## Pre-B-cell leukemia transcription factor 2 (PBX2), Homo sapiens

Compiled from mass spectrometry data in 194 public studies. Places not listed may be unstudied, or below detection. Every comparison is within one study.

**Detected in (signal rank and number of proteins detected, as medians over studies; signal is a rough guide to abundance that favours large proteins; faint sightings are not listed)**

- mature monocyte-derived dendritic cells (Homo sapiens with human herpesvirus 1); no. 1000 of 3800 (1 study)
- monocyte-derived mature dendritic cells; no. 1100 of 3900 (1 study)
- monocyte-derived mature dendritic cells (Homo sapiens with Human alphaherpesvirus 1); no. 1200 of 3900 (1 study)
- mature monocyte-derived dendritic cells; no. 1200 of 3800 (1 study)
- monocyte-derived mature dendritic cells (Homo sapiens with Human alphaherpesvirus 2); no. 1200 of 3900 (1 study)
- mature monocyte-derived dendritic cells (Homo sapiens with human herpesvirus 2); no. 1400 of 3800 (1 study)
- cancer cell lines; no. 2000 of 7300 (1 study)
- iPSC-derived dopaminergic neurons; no. 2300 of 8800 (1 study)
- MD55A3 cells; no. 2900 of 7700 (1 study)
- iPSC-derived cardiomyocytes; no. 3100 of 8600 (2 studies, 2200 to 4000)
- HEK293T cells (Homo sapiens with Severe acute respiratory syndrome coronavirus 2); no. 2500 of 5200 (1 study)
- KBM-7 cells; no. 3100 of 7500 (1 study)
- iPSC-derived cardiac cells; no. 3000 of 6800 (1 study)
- A2780 cells; no. 3100 of 7300 (3 studies, 1400 to 3200)
- cholangiocytes; no. 3200 of 7500 (1 study)
- lentoid bodies; no. 3500 of 8700 (1 study)
- neural progenitor cells; no. 3300 of 7500 (2 studies, 3300 to 3400)
- mobilized peripheral blood CD34+ cells; no. 3500 of 8300 (1 study)
- enteroids; no. 3100 of 6300 (1 study)
- H460 cells; no. 3200 of 6500 (1 study)
- SEM cells; no. 3700 of 8100 (1 study)
- LP-1 cells; no. 3700 of 8100 (1 study)
- BT40 cells; no. 2800 of 4600 (1 study)
- neural stem cells; no. 3900 of 8400 (2 studies, 3400 to 4400)
- ovarian tumor; no. 3800 of 8100 (2 studies, 3500 to 4200)
- AC16 cells (Homo sapiens with Severe acute respiratory syndrome coronavirus 2); no. 2800 of 4400 (1 study)
- MOLM-13 cells; no. 3500 of 6600 (2 studies, 1800 to 5100)
- K562 cells; no. 3600 of 7100 (13 studies, middle half 3200 to 3700)
- iPSC-derived midbrain progenitor cells; no. 3600 of 6700 (1 study)
- SK-N-BE(2) cells; no. 3800 of 7600 (1 study)
- HEL cells; no. 3300 of 5500 (1 study)
- HEK293T cells; no. 3800 of 7200 (18 studies, middle half 3300 to 4300)
- D283 Med cells; no. 4400 of 9600 (1 study)
- stem cell-derived islets; no. 3200 of 4700 (1 study)
- THP-1 macrophages; no. 3900 of 7100 (1 study)
- HL-60 cells; no. 3400 of 5400 (3 studies, 2500 to 3900)
- induced pluripotent stem cells; no. 4200 of 7900 (6 studies, 3900 to 5700)
- HMC3 cells; no. 4200 of 8100 (2 studies, 3700 to 4700)
- SK-N-SH cells (Homo sapiens with Severe acute respiratory syndrome coronavirus 2); no. 3200 of 4600 (1 study)
- THP-1 macrophages (Homo sapiens with Vaccinia virus); no. 4000 of 7200 (1 study)
- HAP1 cells; no. 4000 of 7100 (3 studies, 3400 to 4100)
- AML cells; no. 3500 of 5400 (2 studies, 2800 to 4200)
- HEK293 Flp-In cells; no. 4400 of 8400 (1 study)
- leukemic stem/progenitor cells; no. 4300 of 7800 (1 study)
- U2OS cells; no. 4600 of 9000 (2 studies, 3700 to 5500)
- THP-1 cells; no. 3900 of 6300 (2 studies, 3500 to 4200)
- MM6 cells; no. 3800 of 5900 (1 study)
- VL-17A cells; no. 3800 of 6100 (1 study)
- SH-SY5Y cells; no. 4500 of 8600 (8 studies, middle half 3400 to 5800)
- iPSC-derived neuronal cells; no. 4300 of 7600 (1 study)
- prostate cancer cells; no. 4800 of 9600 (1 study)
- BE(2)-C cells; no. 4300 of 7400 (1 study)
- OVCAR-8 cells; no. 3900 of 6000 (1 study)
- melanoma cells; no. 4300 of 7400 (1 study)
- SET-2 cells; no. 3900 of 5900 (1 study)
- UT-7 cells; no. 3900 of 5900 (1 study)
- ME-1 cells; no. 3900 of 5800 (1 study)
- HEK293 cells; no. 4400 of 7400 (18 studies, middle half 3900 to 5000)
- Mono-Mac-6 cells; no. 4000 of 6000 (1 study)
- MV4-11 cells; no. 4400 of 7400 (3 studies, 3600 to 4500)
- choroid plexus organoids; no. 4100 of 6300 (1 study)
- OPM-2 cells; no. 4700 of 8100 (1 study)
- DKFZ-BT66 cells; no. 3900 of 5700 (1 study)
- KG-1 cells; no. 4100 of 6000 (1 study)
- pluripotent stem cells; no. 4000 of 5600 (1 study)
- CD34+ hematopoietic stem/progenitor cells; no. 4400 of 7000 (1 study)
- HT-29 cells; no. 5100 of 9400 (2 studies, 4900 to 5300)
- MM.1S cells; no. 4600 of 7600 (2 studies, 4300 to 4900)
- Jurkat cells; no. 4700 of 7700 (5 studies, 3600 to 5500)
- U-937 cells; no. 4000 of 5800 (3 studies, 2200 to 4100)
- lung adenocarcinoma cells; no. 4500 of 7100 (2 studies, 3100 to 5800)
- CD4+ T cells; no. 4700 of 7700 (1 study)
- T-REx-293 cells; no. 4500 of 7100 (2 studies, 3300 to 5700)
- NCI-H660 cells; no. 5300 of 9500 (1 study)
- hESC-derived organoids; no. 4600 of 7200 (1 study)
- SW620 cells; no. 4400 of 6500 (1 study)
- T-ALL cells; no. 4800 of 7500 (1 study)
- BJ-5ta cells; no. 4500 of 6400 (1 study)
- MEL202 R625G-DEG cells; no. 5000 of 7900 (1 study)
- iPSC-derived neural cells; no. 5100 of 8300 (1 study)
- Huh7 cells; no. 5500 of 9500 (2 studies, 4500 to 6600)
- fibroblasts (Homo sapiens with Human betaherpesvirus 5); no. 4700 of 6900 (1 study)
- OCI-Ly1 cells; no. 5100 of 7900 (1 study)
- MCF-7 cells; no. 5100 of 7900 (2 studies, 4800 to 5400)
- SW480 cells; no. 5400 of 8800 (2 studies, 5300 to 5600)
- LS180 cells; no. 6100 of 11000 (1 study)
- HaCaT cells; no. 5600 of 9000 (2 studies, 5400 to 5700)
- KYSE-270 cells; no. 5300 of 8300 (1 study)
- iPSC-derived macrophages; no. 5700 of 9100 (1 study)
- HepG2 cells; no. 5300 of 8000 (8 studies, middle half 4800 to 5600)
- NALM-6 cells; no. 5400 of 8100 (1 study)
- embryoid bodies; no. 5800 of 9500 (1 study)
- DLD-1 cells; no. 5800 of 9300 (2 studies, 5300 to 6200)
- A375 cells; no. 5500 of 8600 (2 studies, 5200 to 5900)
- Flp-In 293 cells; no. 5300 of 7700 (1 study)
- Flp-In T-REx 293 cells; no. 5600 of 8300 (1 study)
- 1321N1 cells; no. 6400 of 11000 (1 study)
- HCT116 cells; no. 5800 of 8700 (5 studies, 4500 to 6400)
- embryonic stem cells; no. 5900 of 9000 (3 studies, 3700 to 6200)
- foreskin fibroblasts; no. 6100 of 9000 (1 study)
- MDA-MB-231 cells; no. 6400 of 9500 (2 studies, 6300 to 6500)
- Merkel cell carcinoma xenograft tumor (Homo sapiens with Mus musculus); no. 6800 of 11000 (1 study)
- PC-3 cells; no. 6300 of 9000 (1 study)
- head and neck squamous cell carcinoma tumor; no. 6400 of 9200 (1 study)
- SK-MEL-28 cells; no. 7200 of 11000 (1 study)
- MDA-MB-468 cells; no. 7200 of 11000 (1 study)

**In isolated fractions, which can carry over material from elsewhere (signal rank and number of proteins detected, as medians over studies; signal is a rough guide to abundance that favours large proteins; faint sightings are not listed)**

- HEK293F cells, nucleus; no. 1100 of 5100 (1 study)

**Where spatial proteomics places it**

- nucleus; NCI-H1568 cells, NCI-H1975 cells, NCI-H2009 cells, NCI-H727 cells, HEK293 cells
- nucleosol; HCC827 cells, MCF7 cells, NCI-H322 cells

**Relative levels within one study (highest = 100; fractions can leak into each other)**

- autonomic ganglia cancer cell lines 100, soft tissue cancer cell lines 91, bone cancer cell lines 86, haematopoietic and lymphoid cancer cell lines 80, down to central nervous system cancer cell lines 32
- HEK293T cells 100, U2OS cells 59, HCT116 cells 41, RPE1 cells 36
- Hep3B cells 100, HepG2 cells 57, HLF cells 57, HLE cells 51, down to SNU-387 cells 16
- fractions of neural stem cells: nucleus 100, whole 28, cytosol 14

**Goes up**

- embryoid body differentiation vs undifferentiated stem cells — embryoid bodies differentiated from human H9 embryonic stem cells vs human H9 embryonic stem cells — 1.5× (n=3)
- embryoid body differentiation vs undifferentiated stem cells — embryoid bodies differentiated from human HS980 embryonic stem cells vs human HS980 embryonic stem cells — 1.6× (n=3)
- MLN4924 (2 µM, 6 h) vs DMSO — human HEK293T cells — 1.7× (n=3)
- cPDS vs untreated — human HEK293T cells — 1.9× (n=5)
- MG132 (from 2 h after infection) vs no MG132, in vaccinia virus infection at 12 h — human HFFF-TERT fibroblasts — 1.3× (n=3)
- day 2 vs day 0 of neuronal differentiation — H9 human embryonic stem cells differentiating into induced neurons by NGN2 induction — 1.5× (n=2)
- day 4 vs day 0 of neuronal differentiation — H9 human embryonic stem cells differentiating into induced neurons by NGN2 induction — 1.8× (n=2)
- day 6 vs day 0 of neuronal differentiation — H9 human embryonic stem cells differentiating into induced neurons by NGN2 induction — 1.9× (n=2)
- day 8 vs day 0 of neuronal differentiation — H9 human embryonic stem cells differentiating into induced neurons by NGN2 induction — 2× (n=2); this study has 2 more such comparisons
- day 17 of differentiation vs day 0 — human induced pluripotent stem cells differentiated into keratinocytes in culture — 2.8× (n=5)
- day 3 vs day 0 of doxycycline-induced NGN3 differentiation — human NGN3-inducible iPSC-derived neurons (NGN3m line) differentiated in culture — 1.6× (n=3)
- day 7 of differentiation vs day 0 iPSCs — human Ff-I01 iPSCs differentiated into hepatocyte-like cells in 2D culture — 1.6× (n=3)
- activation for 6 h vs unstimulated — human Jurkat T cells — 1.6× (n=3)
- activation for 18 h vs unstimulated — human Jurkat T cells — 1.8× (n=3)
- chronic BRAF-inhibitor resistant vs parental, both DMSO-treated — human K029A melanoma cells — 1.4× (n=3)
- day 34 vs day 22 of differentiation — kidney organoids differentiated from human induced pluripotent stem cells — 2.1× (n=3)
- heterozygous USP7 knockout vs wild type, differentiated — human SH-SY5Y neuroblastoma cells — 1.7× (n=3)
- 4 days vs 0 min of differentiation — human pluripotent stem cells differentiating into cerebral organoids — 1.6× (n=4)
- 8 days vs 0 min of differentiation — human pluripotent stem cells differentiating into cerebral organoids — 1.6× (n=4)

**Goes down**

- 6 Gy irradiation (48 h) vs untreated, in PBRM1 knockout cells — human 1BR3-hTERT immortalized fibroblasts — 1.7× (n=2)
- menadione vs untreated — human DU145 prostate cancer cells — 1.6× (n=4)
- MLN4924 vs DMSO in complete medium — human HEK293T cells — 1.5× (n=4)
- MLN4924 vs DMSO in cysteine-free medium — human HEK293T cells — 1.9× (n=4)
- replicative senescent vs proliferative — NP-40-insoluble fraction of human IMR90 lung fibroblasts — 1.6× (n=4)
- Inflachromene (5 days) vs untreated — proliferative early-passage human IMR90 lung fibroblasts — 1.7× (n=3)
- serum starvation (0.01% FBS, 1 day) vs complete medium — proliferative early-passage human IMR90 lung fibroblasts — 1.8× (n=3)
- day 21 of neuronal differentiation vs undifferentiated iPSCs — human KOLF2.1J iPSCs differentiated into neurons in culture — 5.4× (n=5)
- day 28 of neuronal differentiation vs undifferentiated iPSCs — human KOLF2.1J iPSCs differentiated into neurons in culture — 3.5× (n=5)
- day 13 of differentiation vs day 0 iPSCs — human Ff-I01 iPSCs differentiated into hepatocyte-like cells in 2D culture — 1.4× (n=3)
- day 17 of differentiation vs day 0 iPSCs — human Ff-I01 iPSCs differentiated into hepatocyte-like cells in 2D culture — 2.2× (n=2)
- day 21 of differentiation vs day 0 iPSCs — human Ff-I01 iPSCs differentiated into hepatocyte-like cells in 2D culture — 2.3× (n=3)
- long-term estrogen-deprived (LTED) cells in their own estrogen-free medium vs parental cells in normal medium — human MCF7 breast cancer cells — quantified only in parental (n=3)
- day 59 duct-like organoids vs day 13 pancreatic progenitors — pancreatic cells differentiated in vitro from human embryonic stem cell line HUES8 — 1.8× (n=3)
- doxycycline-induced EWSR1-FLI1 knockdown vs untreated — human RD-ES Ewing sarcoma cells with doxycycline-inducible EWSR1-FLI1 shRNA — 56× (n=3)
- day 3 vs day 0 of neuronal induction, 2D culture — human ReNcell neural stem cells differentiated into neurons — 1.3× (n=2)
- day 8 vs day 0 of neuronal induction, 2D culture — human ReNcell neural stem cells differentiated into neurons — 2.2× (n=2)
- day 18 vs day 0 of neuronal induction, 2D culture — human ReNcell neural stem cells differentiated into neurons — 2.6× (n=2)
- day 3 vs day 0 of neuronal induction, 3D culture — human ReNcell neural stem cells differentiated into neurons — 2.3× (n=2); this study has 2 more such comparisons
- retinoic acid then retinoic acid plus TPA in 3% FBS for 6 days vs undifferentiated — human SH-SY5Y neuroblastoma cells — 1.8× (n=3)
- differentiation for 10 days vs undifferentiated, wild type — human SH-SY5Y neuroblastoma cells — 1.7× (n=3)
- PMA-differentiated M0 macrophages vs undifferentiated THP-1 monocytes — PMA-differentiated human THP-1 macrophages vs human THP-1 cells — 2× (n=3)
- H2O2 (60 min) vs untreated — chromatin fraction of human U2OS cells — 2× (n=4)

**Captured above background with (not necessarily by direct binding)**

- IQGAP3 promoter region 1 DNA pull-down vs control pull-down — biotinylated DNA pull-downs from nuclear extracts of human glioblastoma stem cells — 9× (n=2)
- IQGAP3 promoter region 2 DNA pull-down vs control pull-down — biotinylated DNA pull-downs from nuclear extracts of human glioblastoma stem cells — 6.1× (n=2)
- EYA4-APEX vs cytosolic APEX — APEX proximity-labelling streptavidin pull-downs from human HEK293 cells expressing mu-opioid receptor — 4.7× (n=3)
- eGFP-FAN1 pull-down vs parental cells without GFP-FAN1 — GFP-Trap pull-downs from nuclear-enriched extracts of human HEK293 Flp-In T-REx cells — 6.6× (n=4)
- MAFG miniTurbo pull-down (DMSO) vs NLS-miniTurbo control — streptavidin pull-downs of biotinylated proteins from human HEK293T cells expressing miniTurbo fusions — quantified only in MAFG DMSO (n=2)
- anti-TBX5 pull-down vs control — anti-TBX5 pull-downs from nuclear extracts of human iPSC-derived cardiac progenitors — quantified only in TBX5 (n=3)
- C/EBPα p42-BirA vs BirA alone — neutravidin pull-downs of biotinylated proteins from human NB4 cells expressing BirA ligase — 9.2× (n=8)
- C/EBPα p30-BirA vs BirA alone — neutravidin pull-downs of biotinylated proteins from human NB4 cells expressing BirA ligase — 6.3× (n=4)
- double-stranded ISD vs single-stranded ISD DNA — nucleic acid affinity pull-downs from lysates of human THP-1 cells — quantified only in dsISD DNA (n=3)

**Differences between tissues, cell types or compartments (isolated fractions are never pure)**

- nucleus vs cytosol, resting cells — Homo sapiens CD4+ T cells — 4.3× higher (n=3)
- nuclear fraction vs cytoplasmic fraction — Homo sapiens HEK293F cells — 5× higher (n=4)
- HepG2 cells vs PH5CH hepatocytes — Homo sapiens — 1.7× higher (n=3)
- HLE cells vs PH5CH hepatocytes — Homo sapiens — 1.7× higher (n=3)
- nucleus vs whole cell input — human neural stem cells — 3.5× higher (n=4)
- nucleus vs cytosol — human neural stem cells — 6.5× higher (n=4)

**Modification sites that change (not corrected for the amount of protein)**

- K308 acetylation (P40425): MS-275 (3 µM, 24 h) vs untreated — human HAP1 cells — 1.3× lower (n=3)
- S105 phosphorylation (P40425): TNF plus Smac mimetic plus IDN-6556 vs TNF plus Smac mimetic (3 h) — human U937 cells (control clones) — 2.2× lower (n=7)
- S330 phosphorylation (P40425): 10% serum (10 min) vs untreated — human cardiac myocytes (HCM) in culture — 2× lower (n=4)
- S330 phosphorylation (P40425): 10% serum (10 min) vs untreated — human HaCaT cells — 1.5× lower (n=4)
- S330 phosphorylation (P40425): DYRK1A(WT)-SFB overexpression vs parental — human RPE-1 retinal pigment epithelial cells — 1.5× lower (n=4)
- S330 phosphorylation (P40425): kinase-dead DYRK1A(K188R)-SFB vs wild-type DYRK1A-SFB overexpression — human RPE-1 retinal pigment epithelial cells — 1.6× higher (n=4)
- S330 phosphorylation (P40425): 4 days vs 0 min of differentiation — human pluripotent stem cells differentiating into cerebral organoids — 1.8× higher (n=4)
- S330 phosphorylation (P40425): 8 days vs 0 min of differentiation — human pluripotent stem cells differentiating into cerebral organoids — 2.1× higher (n=4)
- S395 phosphorylation (P40425): 10% serum (10 min) vs untreated — human cardiac myocytes (HCM) in culture — 1.6× higher (n=4)
- S395 phosphorylation (P40425): 10% serum (10 min) vs untreated — human DLD-1 cells — 1.6× higher (n=4)
- S395 phosphorylation (P40425): 10% serum (10 min) vs untreated — human HaCaT cells — 3.4× higher (n=4)
- S395 phosphorylation (P40425): 4 days vs 0 min of differentiation — human pluripotent stem cells differentiating into cerebral organoids — 2× higher (n=4)
- S395 phosphorylation (P40425): 8 days vs 0 min of differentiation — human pluripotent stem cells differentiating into cerebral organoids — 2.1× higher (n=4)